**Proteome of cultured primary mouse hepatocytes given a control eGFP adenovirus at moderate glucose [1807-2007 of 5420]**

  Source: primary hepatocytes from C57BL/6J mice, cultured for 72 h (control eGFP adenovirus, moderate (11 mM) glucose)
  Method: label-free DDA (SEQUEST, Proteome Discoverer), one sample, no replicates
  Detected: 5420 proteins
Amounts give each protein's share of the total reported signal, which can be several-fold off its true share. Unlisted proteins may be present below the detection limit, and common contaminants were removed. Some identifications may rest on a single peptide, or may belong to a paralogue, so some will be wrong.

Endothelial differentiation-related factor 1 (Edf1): 31 ppm; Transmembrane protein 256 (Tmem256): 31 ppm; Legumain (Lgmn): 31 ppm; E3 UFM1-protein ligase 1 (Ufl1): 31 ppm; Thrombospondin-1 (Thbs1): 31 ppm; Microtubule-associated protein RP/EB family member 3 (Mapre3): 31 ppm; Guanine nucleotide-binding protein subunit gamma (Gng12): 31 ppm; Cation-dependent mannose-6-phosphate receptor (M6pr): 31 ppm; Tetratricopeptide repeat domain 39C (Ttc39c): 31 ppm; Glia maturation factor beta (Gmfb): 31 ppm; N-alpha-acetyltransferase 50 (Naa50): 31 ppm; Glutathione S-transferase Mu 4 (Gstm4): 31 ppm; Mannose-6-phosphate isomerase (Mpi): 31 ppm; ATP-dependent clpX-like chaperone, mitochondrial (Clpx): 31 ppm; Nardilysin (Nrdc): 31 ppm; Protein PALS2 (Pals2): 31 ppm; Signal recognition particle receptor subunit alpha (Srpra): 31 ppm; Integrin alpha-V (Itgav): 31 ppm; Nap1l4 protein (Nap1l4): 31 ppm; Activating signal cointegrator 1 (Trip4): 31 ppm; Tyrosine-protein phosphatase non-receptor type 23 (Ptpn23): 31 ppm; Mitofusin-2 (Mfn2): 30 ppm; Outer mitochondrial transmembrane helix translocase (Atad1): 30 ppm; Regulator of chromosome condensation (Rcc1): 30 ppm; Epidermal growth factor receptor substrate 15-like 1 (Eps15l1): 30 ppm; Vacuolar protein-sorting-associated protein 25 (Vps25): 30 ppm; Calcium-binding protein 39 (Cab39): 30 ppm; 5-formyltetrahydrofolate cyclo-ligase (Mthfsl): 30 ppm; Arylamine N-acetyltransferase 2 (Nat2): 30 ppm.
Elongator complex protein 2 (Elp2): 30 ppm; Phosducin-like protein 3 (Pdcl3): 30 ppm; PRKC apoptosis WT1 regulator protein (Pawr): 30 ppm; 5-aminolevulinate synthase, non-specific, mitochondrial (Alas1): 30 ppm; Mitochondrial import inner membrane translocase subunit TIM14 (Dnajc19): 30 ppm; Large ribosomal subunit protein mL37 (Mrpl37): 30 ppm; Malignant T-cell-amplified sequence 1 (Mcts1): 30 ppm; RNA helicase (Mov10): 30 ppm; Protein mago nashi homolog (Magoh): 30 ppm; U5 small nuclear ribonucleoprotein 40 kDa protein (Snrnp40): 30 ppm; CCHC-type zinc finger nucleic acid binding protein (Cnbp): 30 ppm; Cullin-4A (Cul4a): 30 ppm; Signal peptidase complex subunit 3 (Spcs3): 30 ppm; Peroxisomal biogenesis factor 19 (Pex19): 29 ppm; Alanyl-tRNA editing protein Aarsd1 (Aarsd1): 29 ppm; Clathrin interactor 1 (Clint1): 29 ppm; N-acetylneuraminate-9-phosphate synthase (Nans): 29 ppm; Charged multivesicular body protein 2a (Chmp2a): 29 ppm; LYR motif-containing protein 4 (Lyrm4): 29 ppm; Nuclear cap-binding protein subunit 1 (Ncbp1): 29 ppm; Solute carrier family 2, facilitated glucose transporter member 1 (Slc2a1): 29 ppm; Apolipoprotein C-III (Apoc3): 29 ppm; Nuclear pore complex protein Nup54 (Nup54): 29 ppm; Membrane-associated progesterone receptor component 2 (Pgrmc2): 29 ppm; CDGSH iron-sulfur domain-containing protein 3, mitochondrial (Cisd3): 29 ppm; Prefoldin subunit 6 (Pfdn6): 29 ppm; Complex I intermediate-associated protein 30, mitochondrial (Ndufaf1): 29 ppm; Peroxisomal membrane protein PEX14 (Pex14): 29 ppm; F-actin-capping protein subunit alpha (Capza1): 29 ppm.
Caspase-3 (Casp3): 29 ppm; FACT complex subunit (Supt16): 29 ppm; 3-beta-hydroxysteroid-Delta(8),Delta(7)-isomerase (Ebp): 29 ppm; Protein O-GlcNAcase (Oga): 29 ppm; Serine/threonine-protein phosphatase PP1-beta catalytic subunit (Ppp1cb): 29 ppm; Splicing factor U2AF 65 kDa subunit (U2af2): 29 ppm; Nucleolysin TIAR (Tial1): 29 ppm; Ribosome-releasing factor 2, mitochondrial (Gfm2): 29 ppm; NAD-dependent protein deacylase sirtuin-5, mitochondrial (Sirt5): 29 ppm; Transcription elongation factor SPT5 (Supt5h): 29 ppm; Serine/threonine-protein phosphatase 2A 55 kDa regulatory subunit B alpha isoform (Ppp2r2a): 28 ppm; Muscleblind like splicing regulator 1 (Mbnl1): 28 ppm; Ubiquilin-1 (Ubqln1): 28 ppm; CXXC motif containing zinc binding protein (Czib): 28 ppm; Inositol hexakisphosphate and diphosphoinositol-pentakisphosphate kinase (Ppip5k2): 28 ppm; Dynactin subunit 1 (Dctn1): 28 ppm; Scaffold attachment factor B (Safb): 28 ppm; Tubulin-folding cofactor B (Tbcb): 28 ppm; Coiled-coil domain-containing protein 25 (Ccdc25): 28 ppm; Plexin-B2 (Plxnb2): 28 ppm; Xaa-Pro aminopeptidase 3 (Xpnpep3): 28 ppm; Syntaxin-binding protein 2 (Stxbp2): 28 ppm; Nck-associated protein 1 (Nckap1): 28 ppm; Heme oxygenase 2 (Hmox2): 28 ppm; Retinol dehydrogenase 16 (Rdh16): 28 ppm; ADP-ribosylation factor GTPase-activating protein 2 (Arfgap2): 28 ppm; Mitochondrial antiviral-signaling protein (Mavs): 28 ppm; Acyl-coenzyme A amino acid N-acyltransferase 2 (Acnat2): 28 ppm; Mitochondrial Rho GTPase 2 (Rhot2): 28 ppm.
DNA repair nuclease/redox regulator APEX1 (Apex1): 28 ppm; Protein unc-45 homolog A (Unc45a): 28 ppm; NIF3-like protein 1 (Nif3l1): 28 ppm; E3 ubiquitin-protein ligase ARIH1 (Arih1): 28 ppm; 1-acyl-sn-glycerol-3-phosphate acyltransferase gamma (Agpat3): 28 ppm; Small glutamine-rich tetratricopeptide repeat-containing protein alpha (Sgta): 28 ppm; Large ribosomal subunit protein uL16m (Mrpl16): 28 ppm; Septin (Septin11): 28 ppm; Large ribosomal subunit protein uL22m (Mrpl22): 28 ppm; Signal peptide peptidase (Hm13): 28 ppm; Mannose-binding protein C (Mbl2): 28 ppm; Carbonic anhydrase 14 (Ca14): 27 ppm; Phosphoinositide 3-kinase adapter protein 1 (Pik3ap1): 27 ppm; Heterogeneous nuclear ribonucleoprotein L-like (Hnrnpll): 27 ppm; ELKS/RAB6-interacting/CAST family member 1 (Erc1): 27 ppm; Threonine--tRNA ligase, mitochondrial (Tars2): 27 ppm; Ras-related protein R-Ras2 (Rras2): 27 ppm; Nuclear receptor interacting protein 2 (Nrip2): 27 ppm; Lysosomal alpha-mannosidase (Man2b1): 27 ppm; V-type proton ATPase subunit C 1 (Atp6v1c1): 27 ppm; V-type proton ATPase subunit H (Atp6v1h): 27 ppm; Histamine N-methyltransferase (Hnmt): 27 ppm; Phosphopentomutase (Pgm2): 27 ppm; Dolichyl-diphosphooligosaccharide--protein glycosyltransferase subunit MAGT1 (Magt1): 27 ppm; Mitogen-activated protein kinase 3 (Mapk3): 27 ppm; Coronin-7 (Coro7): 27 ppm; Tether containing UBX domain for GLUT4 (Aspscr1): 27 ppm; Interferon-induced helicase C domain-containing protein 1 (Ifih1): 27 ppm; Zinc finger CCCH domain-containing protein 15 (Zc3h15): 27 ppm.
Transcription elongation factor A protein 1 (Tcea1): 27 ppm; Serum amyloid A-1 protein (Saa1): 27 ppm; Protein phosphatase 1 regulatory subunit 7 (Ppp1r7): 27 ppm; Protein phosphatase methylesterase 1 (Ppme1): 27 ppm; Mevalonate kinase (Mvk): 27 ppm; Solute carrier family 25 member 45 (Slc25a45): 27 ppm; Protein CLEC16A (Clec16a): 27 ppm; Importin subunit alpha-1 (Kpna2): 26 ppm; Broad substrate specificity ATP-binding cassette transporter ABCG2 (Abcg2): 26 ppm; TBC1 domain family member 8B (Tbc1d8b): 26 ppm; Ubiquitin-like modifier-activating enzyme 5 (Uba5): 26 ppm; Transcriptional coactivator YAP1 (Yap1): 26 ppm; Vacuolar-sorting protein SNF8 (Snf8): 26 ppm; Abl interactor 1 (Abi1): 26 ppm; Platelet-activating factor acetylhydrolase IB subunit alpha1 (Pafah1b3): 26 ppm; Large ribosomal subunit protein mL38 (Mrpl38): 26 ppm; Apoptosis inhibitor 5 (Api5): 26 ppm; Tropomyosin 2, beta (Tpm2): 26 ppm; Peroxisomal membrane protein 4 (Pxmp4): 26 ppm; Acyl-CoA desaturase 1 (Scd1): 26 ppm; Elongator complex protein 3 (Elp3): 26 ppm; Mitochondrial ribosomal protein S35 (Mrps35): 26 ppm; Monoacylglycerol lipase ABHD6 (Abhd6): 26 ppm; Serine/threonine-protein kinase Nek7 (Nek7): 26 ppm; N-acetylgalactosamine-6-sulfatase (Galns): 26 ppm; MICOS complex subunit Mic26 (Apoo): 26 ppm; Protein adenylyltransferase SelO, mitochondrial (Selenoo): 26 ppm; Sorting nexin 12 (Snx12): 26 ppm; StAR-related lipid transfer protein 5 (Stard5): 26 ppm.
Bax inhibitor 1 (Tmbim6): 26 ppm; Leucine carboxyl methyltransferase 1 (Lcmt1): 26 ppm; Drebrin-like protein (Dbnl): 26 ppm; SUMO-activating enzyme subunit 1 (Sae1): 26 ppm; Transcription and mRNA export factor ENY2 (Eny2): 26 ppm; DNA-directed RNA polymerase II subunit RPB2 (Polr2b): 26 ppm; Acid ceramidase (Asah1): 26 ppm; Large ribosomal subunit protein uL2m (Mrpl2): 26 ppm; Solute carrier family 2, facilitated glucose transporter member 2 (Slc2a2): 26 ppm; Casein kinase I isoform alpha (Csnk1a1): 26 ppm; Sideroflexin-5 (Sfxn5): 26 ppm; Ubiquitin carboxyl-terminal hydrolase 15 (Usp15): 26 ppm; Transmembrane protein 135 (Tmem135): 25 ppm; Ubiquitin carboxyl-terminal hydrolase 7 (Usp7): 25 ppm; Phosphatidylglycerophosphatase and protein-tyrosine phosphatase 1 (Ptpmt1): 25 ppm; Ubiquitin-like-conjugating enzyme ATG3 (Atg3): 25 ppm; HBS1-like protein (Hbs1l): 25 ppm; NLR family member X1 (Nlrx1): 25 ppm; Nucleolar protein 1 (Nop2): 25 ppm; Prefoldin subunit 1 (Pfdn1): 25 ppm; Ethanolamine-phosphate phospho-lyase (Etnppl): 25 ppm; Far upstream element (FUSE) binding protein 3 (Fubp3): 25 ppm; Exportin 7 (Xpo7): 25 ppm; Guanine deaminase (Gda): 25 ppm; AP-1 complex subunit sigma-1A (Ap1s1): 25 ppm; Torsin-1A-interacting protein 2 (Tor1aip2): 25 ppm; ER membrane protein complex subunit 8 (Emc8): 25 ppm; Mitochondrial potassium channel (Ccdc51): 25 ppm; CCA tRNA nucleotidyltransferase 1, mitochondrial (Trnt1): 25 ppm.
Junctional adhesion molecule A (F11r): 25 ppm; Procathepsin L (Ctsl): 25 ppm; Large ribosomal subunit protein uL11m (Mrpl11): 25 ppm; FMR1-interacting protein NUFIP2 (Nufip2): 25 ppm; Phosphatidylcholine translocator ABCB4 (Abcb4): 25 ppm; Signal recognition particle 9 kDa protein (Srp9): 25 ppm; Bcl-2-associated transcription factor 1 (Bclaf1): 25 ppm; Corrinoid adenosyltransferase MMAB (Mmab): 25 ppm; Tumor protein D52 (Tpd52): 25 ppm; Serine/threonine-protein phosphatase 5 (Ppp5c): 25 ppm; Pterin-4-alpha-carbinolamine dehydratase 2 (Pcbd2): 25 ppm; Fructose-bisphosphate aldolase C (Aldoc): 25 ppm; Prothymosin alpha (Ptma): 24 ppm; Ras association (RalGDS/AF-6) and pleckstrin homology domains 1 (Raph1): 24 ppm; FERM, ARHGEF and pleckstrin domain-containing protein 1 (Farp1): 24 ppm; Arfaptin-1 (Arfip1): 24 ppm; Ubiquitin carboxyl-terminal hydrolase 4 (Usp4): 24 ppm; Serum paraoxonase/arylesterase 2 (Pon2): 24 ppm; cAMP-dependent protein kinase catalytic subunit alpha (Prkaca): 24 ppm; Phosphatidylserine lipase ABHD16A (Abhd16a): 24 ppm; NADH-ubiquinone oxidoreductase chain 5 (Mtnd5): 24 ppm; FAD synthase (Flad1): 24 ppm; Sideroflexin-2 (Sfxn2): 24 ppm; Caspase-6 (Casp6): 24 ppm; 2-amino-3-carboxymuconate-6-semialdehyde decarboxylase (Acmsd): 24 ppm; Thioredoxin-related transmembrane protein 1 (Tmx1): 24 ppm; DDB1- and CUL4-associated factor 8 (Dcaf8): 24 ppm.